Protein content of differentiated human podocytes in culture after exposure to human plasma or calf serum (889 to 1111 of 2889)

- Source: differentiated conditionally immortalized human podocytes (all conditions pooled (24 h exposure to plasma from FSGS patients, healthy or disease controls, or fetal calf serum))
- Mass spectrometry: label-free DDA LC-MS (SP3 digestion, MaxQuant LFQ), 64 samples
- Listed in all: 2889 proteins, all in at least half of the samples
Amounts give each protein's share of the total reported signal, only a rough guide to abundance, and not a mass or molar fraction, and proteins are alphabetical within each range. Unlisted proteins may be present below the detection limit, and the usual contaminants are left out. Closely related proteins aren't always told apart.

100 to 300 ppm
- Acyl-coenzyme A thioesterase 9, mitochondrial (ACOT9)
- Medium-chain acyl-CoA ligase ACSF2, mitochondrial (ACSF2)
- Gamma-adducin (ADD3)
- Adenylosuccinate lyase (ADSL)
- Alkyldihydroxyacetonephosphate synthase, peroxisomal (AGPS)
- Aminoacyl tRNA synthase complex-interacting multifunctional protein 1 (AIMP1)
- Delta-1-pyrroline-5-carboxylate dehydrogenase, mitochondrial (ALDH4A1)
- Rabankyrin-5 (ANKFY1)
- Acidic leucine-rich nuclear phosphoprotein 32 family member B (ANP32B)
- AP-1 complex subunit beta-1 (AP1B1)
- AP-1 complex subunit mu-1 (AP1M1)
- Apoptosis inhibitor 5 (API5)
- ADP-ribosylation factor 5 (ARF5)
- ADP-ribosylation factor 6 (ARF6)
- ADP-ribosylation factor GTPase-activating protein 1 (ARFGAP1)
- Acid ceramidase (ASAH1)
- Aspartyl/asparaginyl beta-hydroxylase (ASPH)
- Sodium/potassium-transporting ATPase subunit beta-3 (ATP1B3)
- V-type proton ATPase subunit E 1 (ATP6V1E1)
- Ataxin-2-like protein (ATXN2L)
- glutaminase (B3KM58)
- BAG family molecular chaperone regulator 3 (BAG3)
- B-cell receptor-associated protein 29 (BCAP29)
- Calcium-binding protein 39 (CAB39)
- Caveolae-associated protein 3 (CAVIN3)
- Carbonyl reductase [NADPH] 1 (CBR1)
- PAT complex subunit CCDC47 (CCDC47)
- CD2-associated protein (CD2AP)
- Leukocyte surface antigen CD47 (CD47)
- CD9 antigen (CD9)
- Cell division cycle 5-like protein (CDC5L)
- Creatine kinase B-type (CKB)
- Putative lipid scramblase CLPTM1 (CLPTM1)
- CCHC-type zinc finger nucleic acid binding protein (CNBP)
- COL1A1
- Carboxypeptidase A4 (CPA4)
- Copine-3 (CPNE3)
- Casein kinase II subunit alpha (CSNK2A1/CSNK2A3)
- Cullin-4B (CUL4B)
- Cytoplasmic FMR1-interacting protein 1 (CYFIP1)
- CYFIP-related Rac1 interactor B (CYRIB)
- Dolichyl-diphosphooligosaccharide--protein glycosyltransferase subunit DAD1 (DAD1)
- ATP-dependent RNA helicase DDX19A (DDX19A)
- Probable ATP-dependent RNA helicase DDX23 (DDX23)
- ATP-dependent RNA helicase DDX42 (DDX42)
- Probable ATP-dependent RNA helicase DDX46 (DDX46)
- Dihydrolipoyllysine-residue acetyltransferase component of pyruvate dehydrogenase complex, mitochondrial (DLAT)
- Disks large homolog 1 (DLG1)
- DnaJ homolog subfamily A member 2 (DNAJA2)
- DnaJ homolog subfamily B member 6 (DNAJB6)
- Dynamin-1-like protein (DNM1L)
- DNA (cytosine-5)-methyltransferase 1 (DNMT1)
- Dipeptidyl peptidase 3 (DPP3)
- Dipeptidyl peptidase 4 (DPP4)
- Desmoplakin (DSP)
- Dual specificity protein phosphatase 3 (DUSP3)
- Eukaryotic translation elongation factor 1 epsilon-1 (EEF1E1)
- Eukaryotic translation initiation factor 1 (EIF1)
- ER membrane protein complex subunit 1 (EMC1)
- Emerin (EMD)
- Alpha-endosulfine (ENSA)
- RNA-binding protein EWS (EWSR1)
- Oxaloacetate tautomerase FAHD2A, mitochondrial (FAHD2A/FAHD2B)
- Protein FAM3C (FAM3C)
- Filamin-binding LIM protein 1 (FBLIM1)
- UDP-glucose 4-epimerase (GALE)
- Lysosomal acid glucosylceramidase (GBA1)
- Golgi-specific brefeldin A-resistance guanine nucleotide exchange factor 1 (GBF1)
- PDZ domain-containing protein GIPC1 (GIPC1)
- Beta-galactosidase (GLB1)
- Golgi apparatus protein 1 (GLG1)
- Glyoxalase domain-containing protein 4 (GLOD4)
- Guanine nucleotide-binding protein G(i) subunit alpha-3 (GNAI3)
- Probable glutathione peroxidase 8 (GPX8)
- General transcription factor II-I (GTF2I)
- Hydroxyacyl-coenzyme A dehydrogenase, mitochondrial (HADH)
- Histone acetyltransferase type B catalytic subunit (HAT1)
- Hepatoma-derived growth factor-related protein 2 (HDGFL2)
- Hexokinase HKDC1 (HKDC1)
- HLA class I histocompatibility antigen, B alpha chain (HLA-B)
- Non-histone chromosomal protein HMG-14 (HMGN1)
- Heterogeneous nuclear ribonucleoprotein H3 (HNRNPH3)
- 10 kDa heat shock protein, mitochondrial (HSPE1)
- E3 ubiquitin-protein ligase HUWE1 (HUWE1)
- Isoleucine--tRNA ligase, mitochondrial (IARS2)
- Isocitrate dehydrogenase [NADP] cytoplasmic (IDH1)
- Inverted formin-2 (INF2)
- Importin subunit alpha-3 (KPNA4)
- Serine beta-lactamase-like protein LACTB, mitochondrial (LACTB)
- Endoribonuclease LACTB2 (LACTB2)
- LIM domain only protein 7 (LMO7)
- Leucine-rich repeat-containing protein 47 (LRRC47)
- Melanoma-associated antigen D2 (MAGED2)
- Protein mago nashi homolog 2 (MAGOHB)
- Myristoylated alanine-rich C-kinase substrate (MARCKS)
- Malectin (MLEC)
- S-methyl-5'-thioadenosine phosphorylase (MTAP)
- Mitochondrial carrier homolog 2 (MTCH2)
- Myb-binding protein 1A (MYBBP1A)
- N-alpha-acetyltransferase 15, NatA auxiliary subunit (NAA15)
- NEDD8-activating enzyme E1 regulatory subunit (NAE1)
- N-acetyl-D-glucosamine kinase (NAGK)
- Nuclear cap-binding protein subunit 3 (NCBP3)
- Nck-associated protein 1 (NCKAP1)
- BOS complex subunit NCLN (NCLN)
- NADH dehydrogenase [ubiquinone] 1 beta subcomplex subunit 5, mitochondrial (NDUFB5)
- NADH-ubiquinone oxidoreductase 75 kDa subunit, mitochondrial (NDUFS1)
- Protein Niban 1 (NIBAN1)
- Glycylpeptide N-tetradecanoyltransferase 1 (NMT1)
- NPC intracellular cholesterol transporter 2 (NPC2)
- Nuclear protein localization protein 4 homolog (NPLOC4)
- NAD(P)H dehydrogenase [quinone] 1 (NQO1)
- Nuclear ubiquitous casein and cyclin-dependent kinase substrate 1 (NUCKS1)
- Nuclear pore complex protein Nup205 (NUP205)
- OCIA domain-containing protein 1 (OCIAD1)
- OCIA domain-containing protein 2 (OCIAD2)
- Dynamin-like GTPase OPA1, mitochondrial (OPA1)
- Parkinson disease protein 7 (PARK7)
- Protein mono-ADP-ribosyltransferase PARP4 (PARP4)
- PRKC apoptosis WT1 regulator protein (PAWR)
- Proliferating cell nuclear antigen (PCNA)
- 28 kDa heat- and acid-stable phosphoprotein (PDAP1)
- Programmed cell death protein 10 (PDCD10)
- Xaa-Pro dipeptidase (PEPD)
- ATP-dependent 6-phosphofructokinase, liver type (PFKL)
- Serine/threonine-protein phosphatase PGAM5, mitochondrial (PGAM5)
- Phosphatidylinositol transfer protein beta isoform (PITPNB)
- Phospholipase A-2-activating protein (PLAA)
- Perilipin-3 (PLIN3)
- Multifunctional procollagen lysine hydroxylase and glycosyltransferase LH3 (PLOD3)
- Mitochondrial-processing peptidase subunit alpha (PMPCA)
- Purine nucleoside phosphorylase (PNP)
- Inorganic pyrophosphatase (PPA1)
- Peptidyl-prolyl cis-trans isomerase F, mitochondrial (PPIF)
- Serine/threonine-protein phosphatase PP1-alpha catalytic subunit (PPP1CA)
- Phostensin (PPP1R18)
- Peroxiredoxin-2 (PRDX2)
- cAMP-dependent protein kinase type II-alpha regulatory subunit (PRKAR2A)
- PC4 and SFRS1-interacting protein (PSIP1)
- Proteasome subunit beta type-3 (PSMB3)
- 26S proteasome non-ATPase regulatory subunit 7 (PSMD7)
- 26S proteasome non-ATPase regulatory subunit 8 (PSMD8)
- 26S proteasome non-ATPase regulatory subunit 9 (PSMD9)
- Proteasome activator complex subunit 3 (PSME3)
- Inactive tyrosine-protein kinase 7 (PTK7)
- Poly(U)-binding-splicing factor PUF60 (PUF60)
- Ras-related protein Rab-1B (RAB1B)
- Ras-related protein Rab-23 (RAB23)
- Ras-related protein Rab-32 (RAB32)
- Ras-related protein Rab-3B (RAB3B)
- RNA-binding protein 14 (RBM14)
- Regulator of chromosome condensation (RCC1)
- ATP-dependent DNA helicase Q1 (RECQL)
- Transcription factor p65 (RELA)
- Aminopeptidase B (RNPEP)
- RNA-binding protein RO60 (RO60)
- Large ribosomal subunit protein eL43 (RPL37A)
- Large ribosomal subunit protein eL38 (RPL38)
- Small ribosomal subunit protein eS21 (RPS21)
- Small ribosomal subunit protein eS24 (RPS24)
- Ribonucleoside-diphosphate reductase large subunit (RRM1)
- Ribosomal L1 domain-containing protein 1 (RSL1D1)
- Ras suppressor protein 1 (RSU1)
- Protein S100-A16 (S100A16)
- SUMO-activating enzyme subunit 1 (SAE1)
- Ribosome maturation protein SBDS (SBDS)
- Lysosome membrane protein 2 (SCARB2)
- Sec1 family domain-containing protein 1 (SCFD1)
- Translocation protein SEC62 (SEC62)
- Splicing factor 1 (SF1)
- Endophilin-A2 (SH3GL1)
- Neutral amino acid transporter B(0) (SLC1A5)
- SRA stem-loop-interacting RNA-binding protein, mitochondrial (SLIRP)
- SWI/SNF-related matrix-associated actin-dependent regulator of chromatin subfamily A member 5 (SMARCA5)
- Structural maintenance of chromosomes protein 2 (SMC2)
- Structural maintenance of chromosomes protein 3 (SMC3)
- Structural maintenance of chromosomes protein 4 (SMC4)
- Smoothelin (SMTN)
- U2 small nuclear ribonucleoprotein A' (SNRPA1)
- Small nuclear ribonucleoprotein G (SNRPG/SNRPGP15)
- Small nuclear ribonucleoprotein-associated protein N (SNRPN/SNRPB)
- Sorting nexin-1 (SNX1)
- Sorting nexin-12 (SNX12)
- Sorting nexin-5 (SNX5)
- Signal peptidase complex subunit 2 (SPCS2)
- Sequestosome-1 (SQSTM1)
- Signal recognition particle subunit SRP54 (SRP54)
- Signal recognition particle receptor subunit alpha (SRPRA)
- Serine/arginine repetitive matrix protein 2 (SRRM2)
- Serrate RNA effector molecule homolog (SRRT)
- Serine/arginine-rich splicing factor 7 (SRSF7)
- Serine/arginine-rich splicing factor 9 (SRSF9)
- Signal transducer and activator of transcription 3 (STAT3)
- Stomatin-like protein 2, mitochondrial (STOML2)
- Succinate--CoA ligase [ADP-forming] subunit beta, mitochondrial (SUCLA2)
- Switch-associated protein 70 (SWAP70)
- Tubulin-specific chaperone D (TBCD)
- Very-long-chain enoyl-CoA reductase (TECR)
- Transcription factor A, mitochondrial (TFAM)
- Thyroid hormone receptor-associated protein 3 (THRAP3)
- Thymidine kinase, cytosolic (TK1)
- Transmembrane emp24 domain-containing protein 9 (TMED9)
- Voltage-gated monoatomic cation channel TMEM109 (TMEM109)
- 182 kDa tankyrase-1-binding protein (TNKS1BP1)
- Transportin-1 (TNPO1)
- Mitochondrial import receptor subunit TOM70 (TOMM70)
- Tripeptidyl-peptidase 2 (TPP2)
- Tripartite motif-containing protein 16 (TRIM16)
- E3 ubiquitin/ISG15 ligase TRIM25 (TRIM25)
- Pachytene checkpoint protein 2 homolog (TRIP13)
- tRNA methyltransferase 10 homolog C (TRMT10C)
- Elongation factor Ts, mitochondrial (TSFM)
- Tubulin alpha-4A chain (TUBA4A)
- Tubulin beta-6 chain (TUBB6)
- Thioredoxin-like protein 1 (TXNL1)
- Ubiquitin-conjugating enzyme E2 L3 (UBE2L3/UBE2L5)
- NEDD8-conjugating enzyme Ubc12 (UBE2M)
- Ubiquitin-conjugating enzyme E2 N (UBE2N/UBE2NL)
- E3 ubiquitin-protein ligase UBR4 (UBR4)
- Ubiquitin carboxyl-terminal hydrolase isozyme L1 (UCHL1)
- Ubiquitin carboxyl-terminal hydrolase 9X (USP9X)
- Utrophin (UTRN)
- 5'-3' exoribonuclease 2 (XRN2)